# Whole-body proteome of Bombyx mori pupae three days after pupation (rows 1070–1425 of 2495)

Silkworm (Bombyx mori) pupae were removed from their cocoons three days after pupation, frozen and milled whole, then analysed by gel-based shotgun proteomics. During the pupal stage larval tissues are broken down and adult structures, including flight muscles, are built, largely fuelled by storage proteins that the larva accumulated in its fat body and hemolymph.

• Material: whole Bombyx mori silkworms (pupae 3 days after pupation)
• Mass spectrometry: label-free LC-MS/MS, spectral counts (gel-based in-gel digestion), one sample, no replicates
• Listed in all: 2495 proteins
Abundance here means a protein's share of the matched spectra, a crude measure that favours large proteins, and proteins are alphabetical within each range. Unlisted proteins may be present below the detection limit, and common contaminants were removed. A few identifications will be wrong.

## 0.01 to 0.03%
• 100101157 – Eukaryotic translation initiation factor 4C
• 100101181 – ATP synthase subunit d, mitochondrial
• 100127099 – Aminopeptidase
• 100134926 – Cytochrome c oxidase polypeptide Vb
• 100141444 – Glutathione S-transferase 11
• 100144547 – Peptidase metallopeptidase domain-containing protein
• 100216499 – Uncharacterized protein
• 100270785 – Lipid storage droplets surface-binding protein 2
• 100271726 – Oxidation resistance protein 1
• 100272177 – Serpin domain-containing protein
• 100301505 – Similar to carboxypeptidase B
• 100302620 – J domain-containing protein
• 100328606 – UV excision repair protein RAD23
• 100329157 – C-type lectin 10
• 100462952 – Antennal esterase
• 100463492 – Bm8 interacting protein 2-11
• 100499495 – DRBM domain-containing protein
• 100500745 – Salivary secreted peptide
• 100500751 – Bm8 interacting protein 2d-4
• 100862815 – UDP-glucuronosyltransferase
• 101735495 – Endoplasmic reticulum transmembrane protein
• 101735717 – ATPase ASNA1 homolog
• 101735837 – GDP-mannose 4,6-dehydratase
• 101736057 – Amine oxidase domain-containing protein
• 101736728 – Uncharacterized protein
• 101736771 – Proteasome inhibitor PI31 subunit
• 101737070 – GOLD domain-containing protein
• 101737280 – Phosphomannomutase
• 101737543 – Heat shock protein 75 kDa, mitochondrial
• 101737681 – Yellow-h3
• 101738045 – NADH dehydrogenase [ubiquinone] 1 alpha subcomplex subunit 9, mitochondrial
• 101738412 – Uncharacterized protein
• 101738880 – Uncharacterized protein
• 101738887 – ABC transporter domain-containing protein
• 101739528 – NADH dehydrogenase [ubiquinone] 1 beta subcomplex subunit 9
• 101739872 – Peptidase S1 domain-containing protein
• 101739922 – Cytochrome c oxidase subunit NDUFA4
• 101740267 – Septin
• 101740272 – UDP-glucose 6-dehydrogenase
• 101740323 – COP9 signalosome complex subunit 2
• 101740913 – Mitochondrial 2-oxoglutarate/malate carrier protein
• 101741734 – Cytoplasmic dynein 1 intermediate chain
• 101742130 – L-type lectin-like domain-containing protein
• 101742360 – Renin receptor
• 101742938 – STI1 domain-containing protein
• 101742990 – Thioredoxin domain-containing protein 17
• 101743209 – Alpha-soluble NSF attachment protein
• 101743376 – UBC core domain-containing protein
• 101743580 – Lactoylglutathione lyase
• 101743740 – Cytosolic fatty-acid binding proteins domain-containing protein
• 101743962 – Takeout-like protein
• 101744608 – Uncharacterized protein
• 101745024 – protein-serine/threonine phosphatase
• 101745315 – Chromodomain-helicase-DNA-binding protein Mi-2 homolog
• 101745319 – Lipocalin/cytosolic fatty-acid binding domain-containing protein
• 101745427 – Cytochrome P450
• 101745480 – NADH dehydrogenase [ubiquinone] 1 alpha subcomplex subunit 10, mitochondrial
• 101745852 – proteasome endopeptidase complex
• 101746062 – EF-hand domain-containing protein
• 101746165 – Succinate dehydrogenase [ubiquinone] iron-sulfur subunit, mitochondrial
• 101747018 – 30K protein 4
• 692502 – Casein kinase II subunit alpha
• 692636 – CP8
• 692729 – non-specific serine/threonine protein kinase
• 692785 – RRM domain-containing protein
• 692826 – Muscle LIM protein
• 692842 – Serine/arginine-rich splicing factor 2
• 692855 – Adenosine kinase
• 692890 – L-dopachrome isomerase
• 692896 – Proteasome subunit alpha type
• 692906 – Signal peptidase complex subunit 2
• 692937 – Eukaryotic peptide chain release factor subunit 1
• 692953 – Mitochondrial matrix protein p33
• 692955 – Myosin light polypeptide 9 isoform 2
• 692958 – 26S proteasome non-ATPase regulatory subunit 14
• 692966 – Ras small monomeric GTPase Rab6
• 692973 – Salivary cysteine-rich peptide
• 693004 – Uncharacterized protein
• 693088 – Presenilin-like signal peptide peptidase
• 693089 – RNA polymerase II-associated protein 3
• 732862 – Translocon-associated protein subunit beta
• 732866 – ATP-binding cassette sub-family F member 2
• 732872 – Importin subunit alpha
• 732880 – Septin
• 732890 – UMP-CMP kinase
• 732899 – Nascent polypeptide associated complex protein alpha subunit
• 732900 – Complex I-49kD
• 732948 – Elongin-C
• 732972 – F-actin-capping protein subunit beta
• 733048 – Vacuolar protein sorting-associated protein 29
• 733068 – Transport protein Sec61 alpha subunit
• 733121 – CLIC N-terminal domain-containing protein
• 733130 – Phosphoenolpyruvate carboxykinase
• 733143 – Eukaryotic translation initiation factor 2 subunit 2
• 767624 – C-type lectin
• 778464 – Signal peptidase complex subunit 3
• 778479 – Eukaryotic initiation factor 4B protein
• 778506 – Uncharacterized protein
• 778515 – 26S proteasome non-ATPase regulatory subunit 4
• 778523 – Signal recognition particle receptor subunit beta
• A0A8R1WEN0 – Structural maintenance of chromosomes protein
• A0A8R1WFE2 – beta-glucosidase
• A0A8R1WG01 – Pre-mRNA-processing factor 39
• A0A8R1WG68 – PABS domain-containing protein
• A0A8R1WGE1 – Cuticle protein
• A0A8R1WGG8 – C-type lectin domain-containing protein
• A0A8R1WH92 – Pre-mRNA-processing factor 19
• A0A8R1WHL9 – Clathrin light chain
• A0A8R1WHX6 – Pleckstrin homology domain-containing family F member 2
• A0A8R1WI85 – Restnol dehydrogenase
• A0A8R1WID9 – Eukaryotic translation initiation factor 5B
• A0A8R1WIG5 – 4a-hydroxytetrahydrobiopterin dehydratase
• A0A8R1WJ53 – SUN domain-containing protein
• A0A8R1WJB6 – Carboxylic ester hydrolase
• A0A8R1WJG4 – Exonuclease domain-containing protein
• A0A8R1WJM8 – Odorant binding protein
• A0A8R1WJW1 – CAP-Gly domain-containing protein
• A0A8R1WK11 – SCD domain-containing protein
• A0A8R1WK73 – Sema domain-containing protein
• A0A8R1WKN9 – Phospholipid/glycerol acyltransferase domain-containing protein
• A0A8R1WKP6 – IST1 homolog
• A0A8R1WLD9 – CUB domain-containing protein
• A0A8R1WLM5 – Uncharacterized protein
• A0A8R1WMI4 – Trans-1,2-dihydrobenzene-1,2-diol dehydrogenase
• A0A8R1WNB4 – Aminomethyltransferase
• A0A8R1WNM2 – Amidase domain-containing protein
• A0A8R1WP07 – 116 kDa U5 small nuclear ribonucleoprotein component
• A0A8R1WP59 – Succinate-semialdehyde dehydrogenase, mitochondrial
• A0A8R1WP78 – Short-chain specific acyl-CoA dehydrogenase, mitochondrial
• A0A8R1WPE9 – protein-tyrosine-phosphatase
• A0A8R1WQX7 – Protein sleepless
• A0A8R1WRU8 – Cullin-1
• A0A8R2AFI7 – Pentatricopeptide repeat-containing protein 2
• A0A8R2AG89 – Alpha-2-macroglobulin receptor-associated protein
• A0A8R2AGD4 – Ku domain-containing protein
• A0A8R2AHA7 – Peptidase S1 domain-containing protein
• A0A8R2AHK5 – TEP1-F
• A0A8R2AI95 – Proteasome subunit beta
• A0A8R2AJ49 – Protein sly1 homolog
• A0A8R2AJI9 – Tumor protein D54
• A0A8R2AJK6 – CRAL-TRIO domain-containing protein
• A0A8R2AJT8 – Vesicle-trafficking protein SEC22b-B
• A0A8R2AJV1 – Eukaryotic translation initiation factor 2A
• A0A8R2AKR1 – Methionine aminopeptidase 2
• A0A8R2ALA7 – Pyrroline-5-carboxylate reductase
• A0A8R2ALF4 – type I protein arginine methyltransferase
• A0A8R2ALF7 – Splicing factor 3A subunit 1
• A0A8R2ALN4 – Uncharacterized protein
• A0A8R2ALV0 – Persulfide dioxygenase ETHE1, mitochondrial
• A0A8R2ALX3 – Alpha-mannosidase
• A0A8R2ALX6 – Ubiquitin conjugation factor E4 B
• A0A8R2ALY8 – non-specific serine/threonine protein kinase
• A0A8R2ALZ1 – NADP-dependent oxidoreductase domain-containing protein
• A0A8R2AMH2 – Protein unc-45 homolog B
• A0A8R2AMY6 – Venom dipeptidyl peptidase 4
• A0A8R2AN16 – C2 domain-containing protein
• A0A8R2AN23 – Malate dehydrogenase
• A0A8R2AN79 – MBF2
• A0A8R2ANG5 – non-specific serine/threonine protein kinase
• A0A8R2ANZ4 – Sorting nexin-3
• A0A8R2APN2 – Protein arginine N-methyltransferase domain-containing protein
• A0A8R2AQA7 – Suppressor of forked domain-containing protein
• A0A8R2AQD5 – Uncharacterized protein
• A0A8R2AQH2 – Dehydrogenase/reductase SDR family member 4
• A0A8R2AQH8 – Mitochondrial ATP synthase F chain
• A0A8R2AQI7 – Aromatic amino acid beta-eliminating lyase/threonine aldolase domain-containing protein
• A0A8R2ARH5 – Carboxypeptidase Q
• A0A8R2ARX6 – Chitin-binding type-2 domain-containing protein
• A0A8R2AT96 – Carbonyl reductase
• A0A8R2AUW4 – Phosphodiesterase
• A0A8R2AWW1 – Multiple inositol polyphosphate phosphatase 1
• A0A8R2C4X7 – Dynein axonemal assembly factor 1 homolog
• A0A8R2C6D9 – Enoyl reductase (ER) domain-containing protein
• A0A8R2C6E3 – C-terminal-binding protein
• A0A8R2C7J1 – beta-glucosidase
• A0A8R2C7S9 – DBB domain-containing protein
• A0A8R2C946 – TraB domain-containing protein
• A0A8R2C9A3 – E3 ubiquitin-protein ligase Sina-like RING finger domain-containing protein
• A0A8R2C9E3 – Protein Skeletor
• A0A8R2C9E5 – Isoaspartyl peptidase/L-asparaginase GA20639
• A0A8R2CA56 – malate synthase
• A0A8R2DJC1 – Uncharacterized protein
• A0A8R2DK92 – Carboxylic ester hydrolase
• A0A8R2DKC7 – PPPDE domain-containing protein
• A0A8R2DKM7 – ENTH domain-containing protein
• A0A8R2DKQ0 – Methylcrotonoyl-CoA carboxylase subunit alpha, mitochondrial
• A0A8R2DKY0 – Uncharacterized protein
• A0A8R2DL08 – Carboxylic ester hydrolase
• A0A8R2DLP9 – CLIP domain-containing serine protease
• A0A8R2DLS1 – Protein VAC14 homolog
• A0A8R2DMR5 – Palmitoyl-protein thioesterase 1
• A0A8R2DP16 – Constitutive coactivator of PPAR-gamma-like protein 1
• A0A8R2DPL8 – dihydrolipoyllysine-residue acetyltransferase
• A0A8R2DPM7 – Uncharacterized protein
• A0A8R2DQX1 – Actin-related protein 2
• A0A8R2G730 – Short-chain dehydrogenase/reductase 3
• A0A8R2G7T6 – Hemolin
• A0A8R2G8D8 – Microvitellogenin-like
• A0A8R2G9A4 – Hemolin
• A0A8R2G9B8 – Carboxylic ester hydrolase
• A0A8R2GAW5 – Chitin-binding type-2 domain-containing protein
• A0A8R2GBH4 – NADH-cytochrome b5 reductase
• A0A8R2GBZ6 – pseudouridine 5'-phosphatase
• A0A8R2GCF5 – 5-oxoprolinase
• A0A8R2GCI9 – Protein windpipe
• A0A8R2GD22 – PSI domain-containing protein
• A0A8R2GDA7 – Uncharacterized protein
• A0A8R2GDS2 – Solute carrier family 12 member 9
• A0A8R2HKP9 – Dynamin-like GTPase OPA1, mitochondrial
• A0A8R2HKT6 – Amidase domain-containing protein
• A0A8R2HL52 – Uncharacterized protein
• A0A8R2HN63 – DZF domain-containing protein
• A0A8R2LU76 – Hcy-binding domain-containing protein
• A0A8R2LUL3 – Importin N-terminal domain-containing protein
• A0A8R2LUL6 – FYVE-type domain-containing protein
• A0A8R2LUS9 – gamma-glutamylcyclotransferase
• A0A8R2LV38 – Septin-type G domain-containing protein
• A0A8R2LV58 – SHSP domain-containing protein
• A0A8R2LV84 – SAFB-like transcription modulator
• A0A8R2LVD1 – Ig-like domain-containing protein
• A0A8R2LVJ1 – CDK5RAP3-like protein
• A0A8R2LWD8 – Peptidase M14 domain-containing protein
• A0A8R2LWQ7 – MHD domain-containing protein
• A0A8R2LX44 – NECAP PHear domain-containing protein
• A0A8R2LX96 – Chitin-binding type-4 domain-containing protein
• A0A8R2LXJ4 – Tropomodulin
• A0A8R2LY47 – HTH La-type RNA-binding domain-containing protein
• A0A8R2LYA1 – Major facilitator superfamily (MFS) profile domain-containing protein
• A0A8R2LYH4 – Cuticle protein
• A0A8R2LYM4 – Proteasome activator complex subunit 3
• A0A8R2LZL2 – Sulfatase N-terminal domain-containing protein
• A0A8R2M0Z3 – Multidrug resistance-associated protein lethal(2)03659
• A0A8R2M272 – ZP domain-containing protein
• A0A8R2M2P3 – NIPSNAP domain-containing protein
• A0A8R2M2T8 – UBX domain-containing protein 4
• A0A8R2M4S6 – 5-formyltetrahydrofolate cyclo-ligase
• A0A8R2M4Z0 – Protein bicaudal D
• A0A8R2M536 – Uncharacterized protein
• A0A8R2M5V8 – PLD phosphodiesterase domain-containing protein
• A0A8R2M679 – Microtubule-associated protein futsch
• A0A8R2M687 – Galectin
• A0A8R2M6A1 – 1-phosphatidylinositol-5-phosphate 4-kinase
• A0A8R2M7K3 – Histone-binding protein RBBP4-like N-terminal domain-containing protein
• A0A8R2QSQ1 – Serrate RNA effector molecule homolog
• A0A8R2QW20 – Ras GTPase-activating protein-binding protein 2
• A0A8R2QW70 – Chitin-binding type-2 domain-containing protein
• A0A8R2QW85 – CTLH domain-containing protein
• A0A8R2QWL4 – Phosphatidylinositol 4-kinase type 2
• A0A8R2QWN3 – Apoptosis inhibitor 5
• A0A8R2QWP2 – Very long-chain fatty acid transport protein
• A0A8R2QXG6 – GTP-binding protein 128up
• A0A8R2QXR5 – Microsomal glutathione S-transferase 1
• A0A8R2QXT7 – sphinganine-1-phosphate aldolase
• A0A8R2QY22 – GDP-L-fucose synthase
• A0A8R2QY60 – Serine protease K12H4.7
• A0A8R2QY73 – Inosine/uridine-preferring nucleoside hydrolase domain-containing protein
• A0A8R2QYD0 – Coronin
• A0A8R2QYI5 – Uncharacterized protein
• A0A8R2QYS1 – trypsin
• A0A8R2QZQ8 – Echinoderm microtubule-associated protein-like 2
• A0A8R2R078 – Adenosine deaminase
• A0A8R2R147 – 15-hydroxyprostaglandin dehydrogenase
• A0A8R2R291 – K Homology domain-containing protein
• A0A8R2R2Q8 – Disks large 1 tumor suppressor protein
• A0A8R2R3D2 – Vesicle tethering protein Uso1/P115-like head domain-containing protein
• A0A8R2R3M0 – Nucleoporin Nup133/Nup155-like N-terminal domain-containing protein
• A0A8R2R432 – RRM domain-containing protein
• A0A8R2R486 – Lipocalin/cytosolic fatty-acid binding domain-containing protein
• A0A8R2R4D2 – Luciferin 4-monooxygenase
• A0A8R2R4I3 – COP9 signalosome complex subunit 4
• A0A8R2R5M1 – Low-density lipoprotein receptor-related protein 1
• A0A8R2R6B3 – cysteine desulfurase
• A0A8R2R6G7 – EGF-like domain-containing protein
• A0A8R2R6V8 – Coiled-coil domain-containing protein 6
• A0A8R2R7R7 – Peptidase S1 domain-containing protein
• A0A8R2R8H9 – Uncharacterized protein
• A0A8R2R8U5 – Isocitrate dehydrogenase
• A0A8R2R9P4 – Phosphotransferase
• A0A8R2R9V3 – U5 small nuclear ribonucleoprotein 200 kDa helicase
• A0A8R2R9W6 – Phospholipase B-like
• A0A8R2RBG7 – Uncharacterized protein
• ALG-2 – Apoptosis-linked protein 2
• AP1G – AP-1 complex subunit gamma
• APN3 – Aminopeptidase N3
• Asp – Alkaliphilic serine protease
• B0LL83 – Protein-serine/threonine kinase
• bCPR – NADPH--cytochrome P450 reductase
• Bm44 – Bm44
• Bmcce-6 – Carboxylic ester hydrolase
• BmGlpQ – glycerophosphodiester phosphodiesterase
• BmorCPFL3 – Putative cuticle protein
• BmorCPG21 – Putative cuticle protein
• BmorCPH16 – Putative cuticle protein
• BmorCPH2 – Putative cuticle protein
• BmorCPR111 – Putative cuticle protein
• BmorCPR134 – Putative cuticle protein
• BmorCPR148 – Putative cuticle protein
• BmorCPR15 – Putative cuticle protein
• BmorCPR54 – Putative cuticle protein
• bmST1 – Sulfotransferase
• Bmtitin1 – Titin-like protein
• bmwcp4 – Cuticle protein
• Bmyellow-e – BmYellow-e protein
• Bras1 – Ras-like protein 1
• brP1649 – Juvenile hormone binding protein
• BYB – Y-box protein
• CPH42 – Putative cuticle protein CPH42
• CYP4G22 – Cytochrome P450
• CYP9A20 – unspecific monooxygenase
• DODA1 – 4,5-DOPA dioxygenase extradiol
• eIF2g – protein-synthesizing GTPase
• ERK – Mitogen-activated protein kinase
• F5BZV1 – Serine protease HP21
• F8UN42 – Heat shock protein 70B
• FIBL – Fibroin light chain
• FKBP59 homologue – peptidylprolyl isomerase
• fmxg18C17 – Odorant binding protein
• FRSB – Phenylalanine--tRNA ligase beta subunit
• inx3 – Innexin
• kal-1 – KAL-1
• Mn sod – Superoxide dismutase
• P09337 – Low molecular mass lipoprotein PBMHPC-21
• p38 MAPK – mitogen-activated protein kinase
• PNPO – Pyridoxine/pyridoxamine 5'-phosphate oxidase
• Prx – 1-Cys peroxiredoxin
• Q008X1 – Putative defense protein
• Q0ZB73 – Eukaryotic translation initiation factor 3 subunit J
• Q1HPQ1 – thioredoxin-dependent peroxiredoxin
• Q1HQA9 – Transmembrane trafficking protein
• Q1HQB7 – Proteasome subunit alpha type
• Q26431 – Attacin
• Q2F649 – Surfeit 4-like protein
• ras3 – small monomeric GTPase
• RpL11 – Ribosomal protein L11
• RpL12 – Large ribosomal subunit protein uL11
• RpL22 – Large ribosomal subunit protein eL22
• RpL31 – Large ribosomal subunit protein eL31
• RpL32 – 60S ribosomal protein L32
• RpL35 – Large ribosomal subunit protein uL29
• RpL36 – Large ribosomal subunit protein eL36
• RpL36A – Ribosomal protein L36A
• RpL37A – Ribosomal protein L37A
• RpL38 – Large ribosomal subunit protein eL38
• RpS12 – 40S ribosomal protein S12
• RpS20 – Small ribosomal subunit protein uS10
• RpS21 – Small ribosomal subunit protein eS21
• RpS24 – 40S ribosomal protein S24
• RpS27 – 40S ribosomal protein S27
• RpS28 – Small ribosomal subunit protein eS28
• RpS29 – Small ribosomal subunit protein uS14
• Smt3 – Small ubiquitin-related modifier
• sop2 – Actin-related protein 2/3 complex subunit
• Spr – Sepiapterin reductase
• SRP54 – Signal recognition particle 54 kDa protein
• TH – Tyrosine hydroxylase
• UGT44A1 – UDP-glucuronosyltransferase